carB, Carbamoyl phosphate synthase large chain in Streptomyces coelicolor

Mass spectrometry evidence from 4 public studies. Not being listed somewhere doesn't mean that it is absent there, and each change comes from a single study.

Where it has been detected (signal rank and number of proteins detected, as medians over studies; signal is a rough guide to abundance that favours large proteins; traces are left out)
• cultured cells; rank 290 of 1800 (3 studies, 280 to 330)

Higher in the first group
• strain 2H1I vs wild type, in Streptomyces coelicolor colonies grown on SFM agar: 38x (n=3)
• strain 8H1B vs wild type, in Streptomyces coelicolor colonies grown on SFM agar: 2.2x (n=3)
• strain 9H1A vs wild type, in Streptomyces coelicolor colonies grown on SFM agar: 41x (n=3)
• strain 9H1B vs wild type, in Streptomyces coelicolor colonies grown on SFM agar: 2.3x (n=3)